Title: HAK14 – Probable potassium transporter 14 in Oryza sativa [Q69RI8]

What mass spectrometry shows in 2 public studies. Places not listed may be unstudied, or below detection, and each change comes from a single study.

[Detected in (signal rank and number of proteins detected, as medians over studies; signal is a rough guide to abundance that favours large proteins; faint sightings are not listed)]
  leaf (Oryza sativa with Magnaporthe oryzae) — #1300 of 2300 (1 study)
  seed — #2600 of 6000 (1 study)
  leaf — #3500 of 7800 (1 study)